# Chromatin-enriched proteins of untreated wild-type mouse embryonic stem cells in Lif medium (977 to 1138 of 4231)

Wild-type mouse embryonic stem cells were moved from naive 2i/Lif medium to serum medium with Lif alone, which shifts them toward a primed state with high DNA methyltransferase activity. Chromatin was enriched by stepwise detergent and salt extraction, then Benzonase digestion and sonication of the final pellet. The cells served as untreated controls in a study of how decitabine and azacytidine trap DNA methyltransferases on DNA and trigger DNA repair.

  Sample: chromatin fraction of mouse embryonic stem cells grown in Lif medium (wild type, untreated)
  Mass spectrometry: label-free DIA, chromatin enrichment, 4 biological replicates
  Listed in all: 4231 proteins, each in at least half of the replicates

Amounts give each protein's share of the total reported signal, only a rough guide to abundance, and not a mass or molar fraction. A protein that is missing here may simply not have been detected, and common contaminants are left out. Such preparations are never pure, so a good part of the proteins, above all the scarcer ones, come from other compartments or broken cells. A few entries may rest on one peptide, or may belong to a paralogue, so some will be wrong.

977. Pcnt (Pericentrin) [P48725] [66 ppm, annotated in: cytoplasm and cytoskeleton]
978. Parn (Poly(A)-specific ribonuclease PARN) [Q8VDG3] [66 ppm, annotated in: nucleus and cytoplasm]
979. Myo10 (Unconventional myosin-X) [F8VQB6] [66 ppm, annotated in: cytoplasm and cytosol]
980. Rarg (Retinoic acid receptor gamma) [P18911] [66 ppm, annotated in: nucleus and cytoplasm]
981. Bard1 (BRCA1-associated RING domain protein 1) [O70445] [66 ppm, annotated in: nucleus and cytoplasm]
982. Myo1b (Unconventional myosin-Ib) [P46735] [65 ppm]
983. Ddost (Dolichyl-diphosphooligosaccharide--protein glycosyltransferase 48 kDa subunit) [O54734] [65 ppm, annotated in: endoplasmic reticulum]
984. Apobec3 (DNA dC->dU-editing enzyme APOBEC-3) [Q99J72] [65 ppm, annotated in: cytoplasm]
985. Ccdc59 (Thyroid transcription factor 1-associated protein 26) [Q8R2N0] [65 ppm, annotated in: nucleus]
986. Phb2 (Prohibitin-2) [O35129] [65 ppm, annotated in: mitochondrion and cytoplasm]
987. Mad2l1 (Mitotic spindle assembly checkpoint protein MAD2A) [Q9Z1B5] [65 ppm, annotated in: nucleus and chromosome]
988. Ube2i (SUMO-conjugating enzyme UBC9) [P63280] [65 ppm, annotated in: nucleus and cytoplasm]
989. Dtymk (Thymidylate kinase) [P97930] [65 ppm]
990. Vcp (Transitional endoplasmic reticulum ATPase) [Q01853] [64 ppm, annotated in: cytoplasm and cytosol]
991. Yeats2 (YEATS domain-containing protein 2) [Q3TUF7] [64 ppm, annotated in: nucleus]
992. Ercc3 (General transcription and DNA repair factor IIH helicase/translocase subunit XPB) [P49135] [64 ppm, annotated in: nucleus]
993. Ssbp1 (Single-stranded DNA-binding protein) [Q8R2K3] [64 ppm]
994. Cdkn2aip (CDKN2A-interacting protein) [Q8BI72] [64 ppm, annotated in: nucleus and nucleoplasm]
995. Yeats4 (YEATS domain-containing protein 4) [Q9CR11] [64 ppm, annotated in: nucleus]
996. Mecp2 (Methyl-CpG-binding protein 2) [Q9Z2D6] [64 ppm, annotated in: nucleus]
997. Smc4 (Structural maintenance of chromosomes protein 4) [Q8CG47] [64 ppm, annotated in: nucleus and cytoplasm]
998. Lmo7 (LIM domain only 7) [E9PYF4] [64 ppm]
999. Polr1f (DNA-directed RNA polymerase I subunit RPA43) [Q78WZ7] [63 ppm, annotated in: nucleus and nucleolus]
1000. Trir (Telomerase RNA component interacting RNase) [Q9D735] [63 ppm]
1001. Cad (Multifunctional protein CAD) [B2RQC6] [63 ppm, annotated in: cytoplasm and nucleus]
1002. Ppp2r1a (Serine/threonine-protein phosphatase 2A 65 kDa regulatory subunit A alpha isoform) [Q76MZ3] [63 ppm, annotated in: cytoplasm and nucleus]
1003. Fiz1 (Flt3-interacting zinc finger protein 1) [Q9WTJ4] [63 ppm, annotated in: cytoplasm and nucleus]
1004. Rab1b (Ras-related protein Rab-1B) [Q9D1G1] [62 ppm, annotated in: cytoplasm and membrane]
1005. Q80X32 (UPF0461 protein C5orf24 homolog) [62 ppm]
1006. Wtap (Pre-mRNA-splicing regulator WTAP) [Q9ER69] [62 ppm, annotated in: nucleus and nucleoplasm]
1007. Dhrs7b (Dehydrogenase/reductase SDR family member 7B) [Q99J47] [62 ppm, annotated in: endoplasmic reticulum]
1008. Arid2 (AT-rich interactive domain-containing protein 2) [E9Q7E2] [62 ppm, annotated in: nucleus]
1009. Cgn (Cingulin) [P59242] [62 ppm, annotated in: cell junction and tight junction]
1010. Prdm10 (PR domain zinc finger protein 10) [Q3UTQ7] [62 ppm, annotated in: nucleus]
1011. Phrf1 (PHD and RING finger domain-containing protein 1) [A6H619] [61 ppm]
1012. Clspn (Claspin) [Q80YR7] [61 ppm, annotated in: nucleus]
1013. Tcea3 (Transcription elongation factor A protein 3) [P23881] [61 ppm, annotated in: nucleus]
1014. Plk1 (Serine/threonine-protein kinase PLK1) [Q07832] [61 ppm, annotated in: nucleus and chromosome]
1015. Atp5po (ATP synthase peripheral stalk subunit OSCP, mitochondrial) [Q9DB20] [61 ppm, annotated in: mitochondrion]
1016. Ect2 (Protein ECT2) [Q07139] [61 ppm, annotated in: nucleus and cytoplasm]
1017. Fkbp3 (Peptidyl-prolyl cis-trans isomerase FKBP3) [Q62446] [61 ppm, annotated in: nucleus]
1018. FAM120A (Constitutive coactivator of PPAR-gamma-like protein 1) [Q6A0A9] [61 ppm, annotated in: cytoplasm and cell membrane]
1019. Mphosph6 (M-phase phosphoprotein 6) [Q9D1Q1] [61 ppm, annotated in: nucleus and nucleolus]
1020. Znf592 (Zinc finger protein 592) [Q8BHZ4] [60 ppm, annotated in: nucleus]
1021. Svil (Supervillin) [Q8K4L3] [60 ppm, annotated in: cell membrane and cytoplasm]
1022. Ddx39a (ATP-dependent RNA helicase DDX39A) [Q8VDW0] [60 ppm, annotated in: nucleus and cytoplasm]
1023. Pou3f1 (POU domain, class 3, transcription factor 1) [P21952] [60 ppm, annotated in: nucleus]
1024. Gtf2ird1 (General transcription factor II-I repeat domain-containing protein 1) [Q9JI57] [60 ppm, annotated in: nucleus]
1025. Alyreffm8 (Aly/REF export factor family member 6) [E9PZY4] [60 ppm]
1026. L3mbtl3 (Lethal(3)malignant brain tumor-like protein 3) [Q8BLB7] [60 ppm, annotated in: nucleus]
1027. Clk1 (Dual specificity protein kinase CLK1) [P22518] [60 ppm, annotated in: nucleus]
1028. Ythdc1 (YTH domain-containing protein 1) [E9Q5K9] [60 ppm, annotated in: nucleus]
1029. Cdc6 (Cell division control protein 6 homolog) [O89033] [60 ppm, annotated in: nucleus and cytoplasm]
1030. Zscan21 (Zinc finger and SCAN domain-containing protein 21) [Q07231] [59 ppm, annotated in: nucleus]
1031. Gm17067 (Predicted gene 17067) [E9Q6S4] [59 ppm]
1032. Gtf3c1 (General transcription factor 3C polypeptide 1) [Q8K284] [59 ppm, annotated in: nucleus]
1033. Pdia3 (Protein disulfide-isomerase A3) [P27773] [59 ppm, annotated in: endoplasmic reticulum and melanosome]
1034. Cfap20 (Cilia- and flagella-associated protein 20) [Q8BTU1] [59 ppm, annotated in: nucleus and cytoplasm]
1035. Erh (Enhancer of rudimentary homolog) [P84089] [59 ppm, annotated in: nucleus]
1036. Oip5 (Protein Mis18-beta) [A2AQ14] [59 ppm, annotated in: nucleus and chromosome]
1037. Trim33 (E3 ubiquitin-protein ligase TRIM33) [Q99PP7] [58 ppm, annotated in: nucleus]
1038. Ckmt1 (Creatine kinase U-type, mitochondrial) [P30275] [58 ppm, annotated in: mitochondrion]
1039. Crebrf (CREB3 regulatory factor) [Q8CDG5] [58 ppm, annotated in: nucleus]
1040. Nanog (Homeobox protein NANOG) [Q80Z64] [58 ppm, annotated in: nucleus]
1041. Gatad2b (Transcriptional repressor p66-beta) [Q8VHR5] [58 ppm, annotated in: nucleus and chromosome]
1042. Sf3a2 (Splicing factor 3A subunit 2) [Q62203] [58 ppm, annotated in: nucleus]
1043. Tasor2 (Protein TASOR 2) [Q5DTT3] [58 ppm]
1044. Cse1l (Exportin-2) [Q9ERK4] [58 ppm, annotated in: cytoplasm and nucleus]
1045. Cenpo (Centromere protein O) [Q8K015] [58 ppm, annotated in: nucleus and chromosome]
1046. Dhx34 (Probable ATP-dependent RNA helicase DHX34) [Q9DBV3] [58 ppm]
1047. Ywhah (14-3-3 protein eta) [P68510] [58 ppm, annotated in: cytoplasm]
1048. Elavl2 (ELAV-like protein 2) [Q60899] [58 ppm]
1049. Eny2 (Transcription and mRNA export factor ENY2) [Q9JIX0] [58 ppm, annotated in: nucleus and nucleoplasm]
1050. Akap8l (A-kinase anchor protein 8-like) [Q9R0L7] [58 ppm, annotated in: nucleus and pml body]
1051. Leng8 (Leukocyte receptor cluster member 8 homolog) [Q8CBY3] [58 ppm]
1052. Pum2 (Pumilio homolog 2) [Q80U58] [57 ppm, annotated in: cytoplasm and cytoplasmic granule]
1053. Zfp57 (Zinc finger protein 57) [Q8C6P8] [57 ppm, annotated in: nucleus]
1054. Ass1 (Argininosuccinate synthase) [P16460] [57 ppm, annotated in: cytoplasm and cytosol]
1055. Eif4a2 (Eukaryotic initiation factor 4A-II) [P10630] [57 ppm]
1056. Gtf3c5 (General transcription factor 3C polypeptide 5) [Q8R2T8] [57 ppm, annotated in: nucleus]
1057. Calr (Calreticulin) [P14211] [57 ppm, annotated in: endoplasmic reticulum and cytoplasm]
1058. Rpp40 (Ribonuclease P protein subunit p40) [Q8R1F9] [57 ppm, annotated in: nucleus and nucleolus]
1059. Bst2 (Bone marrow stromal antigen 2) [Q8R2Q8] [57 ppm, annotated in: Golgi and cell membrane]
1060. Tln1 (Talin-1) [P26039] [56 ppm, annotated in: cell projection and ruffle membrane]
1061. 4930522L14Rik (RIKEN cDNA 4930522L14 gene) [E9QAG4] [56 ppm]
1062. Hsph1 (Heat shock protein 105 kDa) [Q61699] [56 ppm, annotated in: cytoplasm and nucleus]
1063. Znf423 (Zinc finger protein 423) [Q80TS5] [56 ppm, annotated in: nucleus]
1064. Dars1 (Aspartate--tRNA ligase, cytoplasmic) [Q922B2] [56 ppm, annotated in: cytoplasm]
1065. Gtse1 (G2 and S phase-expressed protein 1) [Q8R080] [56 ppm, annotated in: cytoplasm and cytoskeleton]
1066. Zfp384 (Zinc finger protein 384) [E9Q1A5] [56 ppm]
1067. Farsb (Phenylalanine--tRNA ligase beta subunit) [Q9WUA2] [56 ppm, annotated in: cytoplasm]
1068. Znhit3 (Zinc finger HIT domain-containing protein 3) [Q9CQK1] [56 ppm, annotated in: cytoplasm and nucleus]
1069. Ywhaq (14-3-3 protein theta) [P68254] [56 ppm, annotated in: cytoplasm]
1070. Snd1 (Staphylococcal nuclease domain-containing protein 1) [Q78PY7] [56 ppm, annotated in: cytoplasm and nucleus]
1071. Brpf1 (Peregrin) [B2RRD7] [55 ppm, annotated in: nucleus and chromosome]
1072. Arpc4 (Actin-related protein 2/3 complex subunit 4) [P59999] [55 ppm, annotated in: cytoplasm and cytoskeleton]
1073. Smarcb1 (SWI/SNF-related matrix-associated actin-dependent regulator of chromatin subfamily B member 1) [Q9Z0H3] [55 ppm, annotated in: nucleus]
1074. Rpl34 (Large ribosomal subunit protein eL34) [Q9D1R9] [55 ppm, annotated in: cytoplasm and cytosol]
1075. Ints3 (Integrator complex subunit 3) [Q7TPD0] [55 ppm, annotated in: nucleus and cytoplasm]
1076. Scaf11 (SR-related CTD-associated factor 11) [E9PZM7] [55 ppm]
1077. Suds3 (Sin3 histone deacetylase corepressor complex component SDS3) [Q8BR65] [55 ppm, annotated in: nucleus]
1078. Dhrs4 (Dehydrogenase/reductase SDR family member 4) [Q99LB2] [55 ppm, annotated in: peroxisome]
1079. Phc1 (Polyhomeotic-like protein 1) [Q64028] [55 ppm, annotated in: nucleus]
1080. Hmg20a (High mobility group protein 20A) [Q9DC33] [54 ppm, annotated in: nucleus]
1081. Ipo5 (Importin-5) [Q8BKC5] [54 ppm, annotated in: cytoplasm and nucleus]
1082. Wdr70 (WD repeat-containing protein 70) [Q3TWF6] [54 ppm]
1083. Fbll1 (RNA 2'-O-methyltransferase FBLL1) [Q80WS3] [54 ppm, annotated in: nucleus and nucleolus]
1084. Dnajc7 (DnaJ homolog subfamily C member 7) [Q9QYI3] [54 ppm, annotated in: cytoplasm and nucleus]
1085. Aldoa (Fructose-bisphosphate aldolase A) [P05064] [54 ppm, annotated in: cytoplasm and myofibril]
1086. Cdc16 (Cell division cycle protein 16 homolog) [Q8R349] [54 ppm]
1087. Ide (Insulin-degrading enzyme) [Q9JHR7] [54 ppm, annotated in: cytoplasm and cytosol]
1088. Gnl3l (Guanine nucleotide-binding protein-like 3-like protein) [Q6PGG6] [54 ppm, annotated in: nucleus and nucleolus]
1089. Mdh2 (Malate dehydrogenase, mitochondrial) [P08249] [54 ppm, annotated in: mitochondrion]
1090. Pnpla6 (Patatin-like phospholipase domain-containing protein 6) [Q3TRM4] [54 ppm, annotated in: endoplasmic reticulum]
1091. Copa (Coatomer subunit alpha) [Q8CIE6] [54 ppm, annotated in: cytoplasm and Golgi]
1092. Chd6 (Chromodomain-helicase-DNA-binding protein 6) [A3KFM7] [54 ppm, annotated in: nucleus and nucleoplasm]
1093. Tfe3 (Transcription factor E3) [Q64092] [54 ppm, annotated in: cytoplasm and cytosol]
1094. Otx2 (Homeobox protein OTX2) [P80206] [54 ppm, annotated in: nucleus]
1095. Zc3h14 (Zinc finger CCCH domain-containing protein 14) [Q8BJ05] [54 ppm, annotated in: nucleus]
1096. Akr1b1 (Aldo-keto reductase family 1 member B1) [P45376] [54 ppm, annotated in: cytoplasm]
1097. Phf6 (PHD finger protein 6) [Q9D4J7] [54 ppm, annotated in: nucleus and nucleolus]
1098. Hic2 (Hypermethylated in cancer 2 protein) [Q9JLZ6] [54 ppm, annotated in: nucleus]
1099. Raver1 (Ribonucleoprotein PTB-binding 1) [Q9CW46] [54 ppm, annotated in: nucleus and cytoplasm]
1100. Riox2 (Ribosomal oxygenase 2) [Q8CD15] [54 ppm, annotated in: nucleus and nucleolus]
1101. Ncbp3 (Nuclear cap-binding protein subunit 3) [Q8BZR9] [54 ppm, annotated in: nucleus and cytoplasm]
1102. Gemin5 (Gem-associated protein 5) [Q8BX17] [54 ppm, annotated in: nucleus and nucleoplasm]
1103. Wdr33 (pre-mRNA 3' end processing protein WDR33) [Q8K4P0] [53 ppm, annotated in: nucleus]
1104. Mthfd1 (C-1-tetrahydrofolate synthase, cytoplasmic) [Q922D8] [53 ppm, annotated in: cytoplasm]
1105. Ylpm1 (YLP motif-containing protein 1) [Q9R0I7] [53 ppm, annotated in: nucleus]
1106. Nup58 (Nucleoporin p58/p45) [Q8R332] [53 ppm, annotated in: nucleus and nuclear pore complex]
1107. Myadm (Myeloid-associated differentiation marker) [O35682] [53 ppm, annotated in: membrane]
1108. Cdk11b (Cyclin-dependent kinase 11B) [P24788] [53 ppm]
1109. Nsmce4a (Non-structural maintenance of chromosomes element 4) [G3XA30] [53 ppm]
1110. Qki (KH domain-containing RNA-binding protein QKI) [Q9QYS9] [52 ppm, annotated in: cytoplasm and nucleus]
1111. Nsd2 (Histone-lysine N-methyltransferase NSD2) [Q8BVE8] [52 ppm, annotated in: nucleus and chromosome]
1112. Anapc7 (Anaphase-promoting complex subunit 7) [Q9WVM3] [52 ppm, annotated in: cytoplasm and cytoskeleton]
1113. Jup (Junction plakoglobin) [Q02257] [52 ppm, annotated in: cell junction and adherens junction]
1114. Brca1 (Breast cancer type 1 susceptibility protein homolog) [P48754] [52 ppm, annotated in: nucleus and chromosome]
1115. Rbm22 (Pre-mRNA-splicing factor RBM22) [Q8BHS3] [52 ppm, annotated in: nucleus and cytoplasm]
1116. Nusap1 (Nucleolar and spindle-associated protein 1) [Q9ERH4] [52 ppm, annotated in: cytoplasm and nucleus]
1117. Timeless (Protein timeless homolog) [Q9R1X4] [52 ppm, annotated in: nucleus and chromosome]
1118. Smarcd2 (SWI/SNF-related matrix-associated actin-dependent regulator of chromatin subfamily D member 2) [Q99JR8] [52 ppm, annotated in: nucleus]
1119. Lad1 (Ladinin-1) [P57016] [52 ppm, annotated in: secreted and extracellular space]
1120. Macf1 (Microtubule-actin cross-linking factor 1, isoforms 1/2/3/4) [Q9QXZ0] [52 ppm, annotated in: cytoplasm and cytoskeleton]
1121. Usp5 (Ubiquitin carboxyl-terminal hydrolase 5) [P56399] [52 ppm, annotated in: cytoplasm and stress granule]
1122. Tecr (Very-long-chain enoyl-CoA reductase) [Q9CY27] [52 ppm, annotated in: endoplasmic reticulum]
1123. Anxa2 (Annexin A2) [P07356] [52 ppm, annotated in: secreted and extracellular space]
1124. Clk3 (Dual specificity protein kinase CLK3) [O35492] [52 ppm, annotated in: nucleus and cytoplasm]
1125. Atp2a2 (Sarcoplasmic/endoplasmic reticulum calcium ATPase 2) [O55143] [52 ppm, annotated in: endoplasmic reticulum and sarcoplasmic reticulum membrane]
1126. Prc1 (Protein regulator of cytokinesis 1) [Q99K43] [51 ppm, annotated in: nucleus and cytoplasm]
1127. Kansl2 (KAT8 regulatory NSL complex subunit 2) [Q8BQR4] [51 ppm, annotated in: nucleus and mitochondrion]
1128. Ccdc106 (Coiled-coil domain-containing protein 106) [Q3ULM0] [51 ppm, annotated in: nucleus]
1129. Prmt1 (Protein arginine N-methyltransferase 1) [Q9JIF0] [51 ppm, annotated in: nucleus and nucleoplasm]
1130. Tufm (Elongation factor Tu, mitochondrial) [Q8BFR5] [51 ppm, annotated in: mitochondrion]
1131. Yars1 (Tyrosine--tRNA ligase) [A2A7S7] [51 ppm]
1132. Exosc1 (Exosome complex component CSL4) [Q9DAA6] [51 ppm, annotated in: nucleus and nucleolus]
1133. Dppa5a (Developmental pluripotency-associated protein 5A) [Q9CQS7] [51 ppm, annotated in: cytoplasm]
1134. Kansl3 (KAT8 regulatory NSL complex subunit 3) [A2RSY1] [51 ppm, annotated in: nucleus and mitochondrion]
1135. Zmym5 (Zinc finger MYM-type protein 5) [Q3U2E2] [51 ppm, annotated in: nucleus]
1136. Znf518b (Zinc finger protein 518B) [B2RRE4] [51 ppm, annotated in: nucleus]
1137. Myo5a (Unconventional myosin-Va) [Q99104] [50 ppm]
1138. Chaf1b (Chromatin assembly factor 1 subunit B) [Q9D0N7] [50 ppm, annotated in: nucleus and cytoplasm]